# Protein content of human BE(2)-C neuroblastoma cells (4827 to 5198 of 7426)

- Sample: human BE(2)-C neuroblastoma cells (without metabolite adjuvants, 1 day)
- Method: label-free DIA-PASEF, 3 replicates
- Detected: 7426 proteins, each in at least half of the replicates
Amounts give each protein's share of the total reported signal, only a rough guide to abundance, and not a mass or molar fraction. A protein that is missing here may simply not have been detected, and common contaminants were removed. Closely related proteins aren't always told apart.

gene_name,share (ppm)
DLGAP4,16
LRRC58,16
SLC25A44,16
CDK5RAP2,16
ZNHIT2,16
KCTD15,16
MARCHF6,16
FEV,16
ZFHX3,16
CENPH,16
PCIF1,16
CANT1,16
SMG9,16
BOD1L1,16
VPS26C,16
RTL8A,16
EIF4EBP1,16
PNPLA6,16
TTC8,16
NFYB,16
NOPCHAP1,16
DENND10P1,16
TXNDC9,16
RAP1GAP2,16
PDE2A,16
ACVR1B,16
UPF3B,16
TTI1,16
PIK3C3,16
DNAJB6,16
FBXO45,16
TMEM161A,16
TJAP1,16
UBE2B,16
SS18L1,16
YJU2,16
NDRG2,16
NCEH1,16
WASHC2A,16
MINK1,16
SDSL,16
PNPLA8,16
TP53,16
PACC1,16
ZNG1A,16
CYBC1,16
UNC5C,16
AVEN,16
TOE1,16
TREX1,16
CPPED1,16
PRR12,16
SMAD2,16
RB1CC1,16
SLC12A5,16
RPS6KB2,16
BRD9,16
IRS2,16
GPALPP1,16
GALT,16
GTPBP2,16
RIOK2,16
MKRN2,16
PPP2R1B,16
POLR3E,16
TGS1,16
N4BP1,16
GLT8D1,16
LATS1,16
AFG1L,16
HYPK,16
PPP6R2,16
TBC1D9B,16
SH3PXD2B,16
SAPCD2,16
PALS1,16
MED16,16
CHM,16
MICALL1,16
RNPC3,16
GGPS1,16
EYA4,16
C2orf49,16
ZNHIT6,16
MAOA,16
HMGCR,16
UBXN6,16
CDC42BPA,16
KDM1B,16
MAP2K6,16
PARG,16
ROR1,16
LRP1,16
FITM2,16
USP28,16
LRCH4,16
TRIM14,16
LRRFIP2,16
LMBRD2,16
PGM2L1,16
CHSY1,16
NFIC,16
CCZ1,16
PDSS2,16
PLEKHG3,16
MAP3K7,16
VTI1A,16
TBC1D17,15
FSAF1,15
ADA,15
OTUD7B,15
INPP1,15
SEC11C,15
TMCC1,15
YIPF6,15
OXNAD1,15
H2AC25,15
SLC7A14,15
TTI2,15
SH3BP4,15
CUL9,15
FAR1,15
ARB2A,15
IRAK1,15
PHKG2,15
ARHGEF10,15
REEP4,15
XPC,15
GALM,15
CCDC25,15
USP48,15
EXTL3,15
LAGE3,15
KIAA0319L,15
GDAP2,15
MYO1C,15
ZNF618,15
SYNJ1,15
EML6,15
TTC21B,15
TARS3,15
TRAPPC5,15
TEFM,15
EIF1AD,15
ITFG2,15
C2CD2L,15
NCKAP5L,15
NSMAF,15
RAF1,15
NISCH,15
NRBF2,15
SRA1,15
BAG3,15
HMG20B,15
SMYD5,15
SLC9B2,15
RIMS3,15
RNF170,15
C6orf89,15
POMT1,15
GGA1,15
PMS2,15
TMEM223,15
TACC2,15
SPDL1,15
USP16,15
DROSHA,15
RBM33,15
TADA2B,15
ATP2B3,15
PUS3,15
GLB1L2,15
SRSF8,15
TAPT1,15
THTPA,15
CC2D1A,15
ADGRL1,15
GCAT,15
IPO13,15
MAP2K4,15
CPEB4,15
RUNDC3A,15
VARS2,15
SRGAP3,15
CHKB,15
DIP2A,15
ATP13A3,15
MTRF1L,15
TMEM231,15
FXYD6,15
CDC42EP4,15
SLC23A2,15
CWC27,15
LIG4,15
NPC1,15
PRR11,15
RPP25,15
WDR45B,15
ESCO2,15
PALM,15
NXT1,15
VPS72,15
ARFGEF1,15
PAK5,15
TPMT,15
SLC25A33,15
MYO9B,15
DYRK1A,15
ATG7,15
BET1,15
NUFIP1,15
MPDZ,15
LUM,15
PPP2R5A,15
NCOR1,15
CRTC1,15
TRO,15
NSUN6,15
GFER,15
HSF1,15
SLC35E1,15
FBXL20,15
CBX2,15
GOLPH3L,15
CTIF,15
SPART,15
NEK1,15
PIAS1,15
PPCS,15
CEP55,15
SELENOH,15
GEMIN8,15
DNAJC12,15
ITSN2,15
UBAC1,15
QPCTL,15
HIRIP3,15
PEX14,15
KLHL42,15
MIER3,15
CHPF,15
TMEM177,15
KYAT1,15
AGPAT3,15
FBLL1,15
RTL8C,15
LPCAT4,15
FN1,14
TIMM8B,14
TMEM168,14
CHN1,14
PANK2,14
SLC27A3,14
ZFYVE1,14
FN3K,14
NCKIPSD,14
GINS1,14
NGRN,14
RNF169,14
AGPAT4,14
NFX1,14
ATN1,14
TTK,14
RPS6KA2,14
MAP2K7,14
CNOT4,14
PEG10,14
TCF25,14
DAPK1,14
DYNC2I2,14
MED26,14
INTS6L,14
SCRN2,14
TASOR2,14
TAPBPL,14
POLR3K,14
KMT2B,14
STXBP3,14
ABHD13,14
PPP4R1,14
PRKD1,14
UNK,14
COQ8B,14
TPRKB,14
HACL1,14
SPC24,14
ZHX1,14
CADPS,14
PRKCE,14
SLBP,14
CHURC1,14
REXO1,14
CAMK1D,14
MCRIP2,14
TNRC6C,14
FRAS1,14
RAI1,14
LLGL1,14
METTL16,14
CADPS2,14
ZMAT4,14
MZT2B,14
SEZ6,14
POLE2,14
EPS15,14
SNX24,14
HDAC4,14
TRIM9,14
RPP40,14
FAM118A,14
BCOR,14
INTS14,14
MADD,14
PITPNA,14
CEBPB,14
TGFB1,14
KAT5,14
HPS6,14
PPIP5K1,14
PTGR3,14
ALKBH1,14
ERF,14
ARHGEF28,14
SIPA1L1,14
HEATR6,14
SLC38A7,14
EPDR1,14
USP32,14
REPIN1,14
FBXO30,14
WDR81,14
HAUS2,14
SDC1,14
UBE2J1,14
STARD3,14
SLC6A15,14
PMS1,14
TRAPPC13,14
DVL1P1,14
EIF2AK4,14
RAPH1,14
SEC22A,14
GATD1,14
ATG101,14
SPR,14
HEATR5A,14
TGFBRAP1,14
PIGX,14
ENTPD4,14
SHPK,14
COX18,14
DOCK4,14
SLC20A2,14
TIFA,14
TUB,14
FADD,14
CUL7,14
SEPHS2,14
MTARC2,14
KLHL22,14
TTC9C,14
TAF1B,14
STIM2,14
PTDSS2,14
FBXO38,14
NACAD,14
CDK13,14
GBA2,14
CASP2,14
MACO1,14
STAMBPL1,14
ACTR6,14